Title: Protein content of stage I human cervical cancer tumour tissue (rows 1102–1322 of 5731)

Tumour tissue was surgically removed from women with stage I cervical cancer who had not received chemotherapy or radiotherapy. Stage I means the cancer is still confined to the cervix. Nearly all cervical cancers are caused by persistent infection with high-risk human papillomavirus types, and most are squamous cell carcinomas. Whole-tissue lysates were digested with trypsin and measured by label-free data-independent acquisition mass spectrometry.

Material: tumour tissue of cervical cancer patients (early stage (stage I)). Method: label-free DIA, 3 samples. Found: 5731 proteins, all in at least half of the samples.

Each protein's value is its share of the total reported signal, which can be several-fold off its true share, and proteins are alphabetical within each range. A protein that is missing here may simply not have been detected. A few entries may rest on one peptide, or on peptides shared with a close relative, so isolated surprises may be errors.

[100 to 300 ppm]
Gene,Accession,Name
ABHD14B,Q96IU4,Putative protein-lysine deacylase ABHD14B
ACADM,P11310,"Medium-chain specific acyl-CoA dehydrogenase, mitochondrial"
ACAT1,P24752,"Acetyl-CoA acetyltransferase, mitochondrial"
AHSA1,O95433,Activator of 90 kDa heat shock protein ATPase homolog 1
AIDA,Q96BJ3,"Axin interactor, dorsalization-associated protein"
AIF1,P55008,Allograft inflammatory factor 1
AIFM1,O95831,"Apoptosis-inducing factor 1, mitochondrial"
AIMP1,Q12904,Aminoacyl tRNA synthase complex-interacting multifunctional protein 1
AKR1B1,P15121,Aldo-keto reductase family 1 member B1
AKR1B10,O60218,Aldo-keto reductase family 1 member B10
AKR7A2,O43488,Aflatoxin B1 aldehyde reductase member 2
ANXA11,P50995,Annexin A11
ANXA7,P20073,Annexin A7
ANXA8,P13928,Annexin A8
AP1B1,Q10567,AP-1 complex subunit beta-1
AP2A1,O95782,AP-2 complex subunit alpha-1
ARL3,P36405,ADP-ribosylation factor-like protein 3
ARPC1B,O15143,Actin-related protein 2/3 complex subunit 1B
ARPIN,Q7Z6K5,Arpin
ASAH1,Q13510,Acid ceramidase
ASPH,Q12797,Aspartyl/asparaginyl beta-hydroxylase
ATP5F1D,P30049,"ATP synthase F(1) complex subunit delta, mitochondrial"
ATP6V1A,P38606,V-type proton ATPase catalytic subunit A
BCKDHA,P12694,"2-oxoisovalerate dehydrogenase subunit alpha, mitochondrial"
BLOC1S5,Q8TDH9,Biogenesis of lysosome-related organelles complex 1 subunit 5
BOLA2,Q9H3K6,BolA-like protein 2
BROX,Q5VW32,BRO1 domain-containing protein BROX
C4BPA,P04003,C4b-binding protein alpha chain
CA2,P00918,Carbonic anhydrase 2
CCDC150,Q8NCX0,Coiled-coil domain-containing protein 150
CETN2,P41208,Centrin-2
CIP2A,Q8TCG1,Protein CIP2A
CNBP,P62633,CCHC-type zinc finger nucleic acid binding protein
CNPY2,Q9Y2B0,Protein canopy homolog 2
COTL1,Q14019,Coactosin-like protein
CPPED1,Q9BRF8,Serine/threonine-protein phosphatase CPPED1
CTBP1,Q13363,C-terminal-binding protein 1
CTSL,P07711,Procathepsin L
DDB1,Q16531,DNA damage-binding protein 1
DDX6,P26196,Probable ATP-dependent RNA helicase DDX6
DHX15,O43143,ATP-dependent RNA helicase DHX15
DIAPH1,O60610,Protein diaphanous homolog 1
DNM2,P50570,Dynamin-2
DNPEP,Q9ULA0,Aspartyl aminopeptidase
DRG2,P55039,Developmentally-regulated GTP-binding protein 2
DYNC1H1,Q14204,Cytoplasmic dynein 1 heavy chain 1
DYNLRB1,Q9NP97,Dynein light chain roadblock-type 1
ECH1,Q13011,"Delta(3,5)-Delta(2,4)-dienoyl-CoA isomerase, mitochondrial"
ECHDC1,Q9NTX5,Ethylmalonyl-CoA decarboxylase
ECI1,P42126,"Enoyl-CoA delta isomerase 1, mitochondrial"
EDF1,O60869,Endothelial differentiation-related factor 1
EFEMP1,Q12805,EGF-containing fibulin-like extracellular matrix protein 1
EFTUD2,Q15029,116 kDa U5 small nuclear ribonucleoprotein component
EHD1,Q9H4M9,EH domain-containing protein 1
EIF3B,P55884,Eukaryotic translation initiation factor 3 subunit B
EIF3L,Q9Y262,Eukaryotic translation initiation factor 3 subunit L
EMILIN1,Q9Y6C2,EMILIN-1
ENSG00000165280,ENST00000448530,
ENSG00000173369,ENST00000314933,
ENSG00000183291,ENST00000616787,
ENSG00000269955,ENST00000541515,
ERP44,Q9BS26,Endoplasmic reticulum resident protein 44
ESYT1,Q9BSJ8,Extended synaptotagmin-1
EWSR1,Q01844,RNA-binding protein EWS
FBLN5,Q9UBX5,Fibulin-5
FEN1,P39748,Flap endonuclease 1
FKBP9,O95302,Peptidyl-prolyl cis-trans isomerase FKBP9
FMOD,Q06828,Fibromodulin
G3BP1,Q13283,Ras GTPase-activating protein-binding protein 1
GATD3,P0DPI2,"Glutamine amidotransferase-like class 1 domain-containing protein 3, mitochondrial"
GET3,O43681,ATPase GET3
GNPDA1,P46926,Glucosamine-6-phosphate deaminase 1
GORASP2,Q9H8Y8,Golgi reassembly-stacking protein 2
GPD2,P43304,"Glycerol-3-phosphate dehydrogenase, mitochondrial"
GSS,P48637,Glutathione synthetase
GSTM1,P09488,Glutathione S-transferase Mu 1
HDGFL2,Q7Z4V5,Hepatoma-derived growth factor-related protein 2
HRG,P04196,Histidine-rich glycoprotein
HSPA1L,P34931,Heat shock 70 kDa protein 1-like
HSPH1,Q92598,Heat shock protein 105 kDa
IDH3A,P50213,"Isocitrate dehydrogenase [NAD] subunit alpha, mitochondrial"
IFT27,Q9BW83,Intraflagellar transport protein 27 homolog
IGKV1-5,P01602,Immunoglobulin kappa variable 1-5
IGLV3-21,P80748,Immunoglobulin lambda variable 3-21
IMMT,Q16891,MICOS complex subunit MIC60
IQGAP2,Q13576,Ras GTPase-activating-like protein IQGAP2
ITGA6,P23229,Integrin alpha-6
IVL,P07476,Involucrin
JCHAIN,P01591,Immunoglobulin J chain
KARS1,Q15046,Lysine--tRNA ligase
KCTD12,Q96CX2,BTB/POZ domain-containing protein KCTD12
LAMP2,P13473,Lysosome-associated membrane glycoprotein 2
LAMTOR4,Q0VGL1,Ragulator complex protein LAMTOR4
LIMS1,P48059,LIM and senescent cell antigen-like-containing domain protein 1
LSM7,Q9UK45,U6 snRNA-associated Sm-like protein LSm7
LYZ,P61626,Lysozyme C
MAL2,Q969L2,Protein MAL2
MAP2K6,P52564,Dual specificity mitogen-activated protein kinase kinase 6
MCM6,Q14566,DNA replication licensing factor MCM6
NDUFA8,P51970,NADH dehydrogenase [ubiquinone] 1 alpha subcomplex subunit 8
NDUFA9,Q16795,"NADH dehydrogenase [ubiquinone] 1 alpha subcomplex subunit 9, mitochondrial"
NDUFB1,O75438,NADH dehydrogenase [ubiquinone] 1 beta subcomplex subunit 1
NEDD4L,Q96PU5,E3 ubiquitin-protein ligase NEDD4-like
NIT2,Q9NQR4,Omega-amidase NIT2
NME1,P15531,Nucleoside diphosphate kinase A
NNT,Q13423,"NAD(P) transhydrogenase, mitochondrial"
NUCB1,Q02818,Nucleobindin-1
NUCB2,P80303,Nucleobindin-2
NUDT5,Q9UKK9,ADP-sugar pyrophosphatase
OAS2,P29728,2'-5'-oligoadenylate synthase 2
OAS3,Q9Y6K5,2'-5'-oligoadenylate synthase 3
OLFML3,Q9NRN5,Olfactomedin-like protein 3
OSTF1,Q92882,Osteoclast-stimulating factor 1
PAFAH1B1,P43034,Platelet-activating factor acetylhydrolase IB subunit beta
PAK1,Q13153,Serine/threonine-protein kinase PAK 1
PCK2,Q16822,"Phosphoenolpyruvate carboxykinase [GTP], mitochondrial"
PCYOX1,Q9UHG3,Prenylcysteine oxidase 1
PDCD10,Q9BUL8,Programmed cell death protein 10
PDCD5,O14737,Programmed cell death protein 5
PGRMC2,O15173,Membrane-associated progesterone receptor component 2
PHPT1,Q9NRX4,14 kDa phosphohistidine phosphatase
PIK3C3,Q8NEB9,Phosphatidylinositol 3-kinase catalytic subunit type 3
PLG,P00747,Plasminogen
PNP,P00491,Purine nucleoside phosphorylase
PNRC1,Q12796,Proline-rich nuclear receptor coactivator 1
PRPF8,Q6P2Q9,Pre-mRNA-processing-splicing factor 8
PSMD13,Q9UNM6,26S proteasome non-ATPase regulatory subunit 13
PSMD14,O00487,26S proteasome non-ATPase regulatory subunit 14
PSMD2,Q13200,26S proteasome non-ATPase regulatory subunit 2
RAB18,Q9NP72,Ras-related protein Rab-18
RAB3D,O95716,Ras-related protein Rab-3D
RAB4A,P20338,Ras-related protein Rab-4A
RARS1,P54136,"Arginine--tRNA ligase, cytoplasmic"
RBBP4,Q09028,Histone-binding protein RBBP4
RBM10,P98175,RNA-binding protein 10
RBM14,Q96PK6,RNA-binding protein 14
RBM3,P98179,RNA-binding protein 3
RCN2,Q14257,Reticulocalbin-2
RCN3,Q96D15,Reticulocalbin-3
RECQL,P46063,ATP-dependent DNA helicase Q1
REEP5,Q00765,Receptor expression-enhancing protein 5
RNPS1,Q15287,RNA-binding protein with serine-rich domain 1
ROMO1,P60602,Reactive oxygen species modulator 1
RPL18A,Q02543,Large ribosomal subunit protein eL20
RPL27,P61353,Large ribosomal subunit protein eL27
RPL35A,P18077,Large ribosomal subunit protein eL33
RPS23,P62266,Small ribosomal subunit protein uS12
S100A13,Q99584,Protein S100-A13
SCAMP1,O15126,Secretory carrier-associated membrane protein 1
SERPINB8,P50452,Serpin B8
SF1,Q15637,Splicing factor 1
SFRP4,Q6FHJ7,Secreted frizzled-related protein 4
SHMT2,P34897,"Serine hydroxymethyltransferase, mitochondrial"
SLC25A24,Q6NUK1,Mitochondrial adenyl nucleotide antiporter SLC25A24
SLC2A1,P11166,"Solute carrier family 2, facilitated glucose transporter member 1"
SMC3,Q9UQE7,Structural maintenance of chromosomes protein 3
SNTB1,Q13884,Beta-1-syntrophin
SNX1,Q13596,Sorting nexin-1
SREK1,Q8WXA9,Splicing regulatory glutamine/lysine-rich protein 1
SSB,P05455,Lupus La protein
SSBP1,Q04837,"Single-stranded DNA-binding protein, mitochondrial"
SSRP1,Q08945,FACT complex subunit SSRP1
STAT3,P40763,Signal transducer and activator of transcription 3
STRAP,Q9Y3F4,Serine-threonine kinase receptor-associated protein
SUCLG2,Q96I99,"Succinate--CoA ligase [GDP-forming] subunit beta, mitochondrial"
SUMO1,P63165,Small ubiquitin-related modifier 1
TFAM,Q00059,"Transcription factor A, mitochondrial"
TFRC,P02786,Transferrin receptor protein 1
TIMM13,Q9Y5L4,Mitochondrial import inner membrane translocase subunit Tim13
TMED4,Q7Z7H5,Transmembrane emp24 domain-containing protein 4
TMED7,Q9Y3B3,Transmembrane emp24 domain-containing protein 7
TNKS1BP1,Q9C0C2,182 kDa tankyrase-1-binding protein
TOMM22,Q9NS69,Mitochondrial import receptor subunit TOM22 homolog
TPD52L2,O43399,Tumor protein D54
TRAP1,Q12931,"Heat shock protein 75 kDa, mitochondrial"
TRAPPC6B,Q86SZ2,Trafficking protein particle complex subunit 6B
TRIM29,Q14134,Tripartite motif-containing protein 29
TYK2,P29597,Non-receptor tyrosine-protein kinase TYK2
UBE2M,P61081,NEDD8-conjugating enzyme Ubc12
UQCR10,Q9UDW1,Cytochrome b-c1 complex subunit 9
UQCRH,P07919,"Cytochrome b-c1 complex subunit 6, mitochondrial"
VASP,P50552,Vasodilator-stimulated phosphoprotein
VCAN,P13611,Versican core protein
VMA21,Q3ZAQ7,Vacuolar ATPase assembly integral membrane protein VMA21
VPS35,Q96QK1,Vacuolar protein sorting-associated protein 35
ZMYND8,Q9ULU4,MYND-type zinc finger-containing chromatin reader ZMYND8

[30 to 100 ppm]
Gene,Accession,Name
AMBP,P02760,Protein AMBP
AP2M1,Q96CW1,AP-2 complex subunit mu
ATOX1,O00244,Copper transport protein ATOX1
ATP5ME,P56385,"ATP synthase F(0) complex subunit e, mitochondrial"
COPG1,Q9Y678,Coatomer subunit gamma-1
DDRGK1,Q96HY6,DDRGK domain-containing protein 1
DNAJC8,O75937,DnaJ homolog subfamily C member 8
EIF4EBP1,Q13541,Eukaryotic translation initiation factor 4E-binding protein 1
EIF5,P55010,Eukaryotic translation initiation factor 5
ENSG00000175899,ENST00000539638,
ENSG00000198431,ENST00000354940,
FAM3C,Q92520,Protein FAM3C
GBP5,Q96PP8,Guanylate-binding protein 5
GOLGB1,Q14789,Golgin subfamily B member 1
GRB2,P62993,Growth factor receptor-bound protein 2
HK1,P19367,Hexokinase-1
IGHV3-23/IGHV3-30,P01764,Immunoglobulin heavy variable 3-23
LAMTOR5,O43504,Ragulator complex protein LAMTOR5
LSM4,Q9Y4Z0,U6 snRNA-associated Sm-like protein LSm4
NAPA,P54920,Alpha-soluble NSF attachment protein
NDUFB9,Q9Y6M9,NADH dehydrogenase [ubiquinone] 1 beta subcomplex subunit 9
NSUN4,Q96CB9,5-cytosine rRNA methyltransferase NSUN4
P4HA1,P13674,Prolyl 4-hydroxylase subunit alpha-1
PEA15,Q15121,Astrocytic phosphoprotein PEA-15
PSMD10,O75832,26S proteasome non-ATPase regulatory subunit 10
PSMD6,Q15008,26S proteasome non-ATPase regulatory subunit 6
RAP2B,P61225,Ras-related protein Rap-2b
SERPINB9,P50453,Serpin B9
SLC25A6,P12236,ADP/ATP translocase 3
TBCB,Q99426,Tubulin-folding cofactor B
THRAP3,Q9Y2W1,Thyroid hormone receptor-associated protein 3
TMED9,Q9BVK6,Transmembrane emp24 domain-containing protein 9
TOMM40,O96008,Mitochondrial import receptor subunit TOM40 homolog
YARS1,P54577,"Tyrosine--tRNA ligase, cytoplasmic"
ZNF185,O15231,Zinc finger protein 185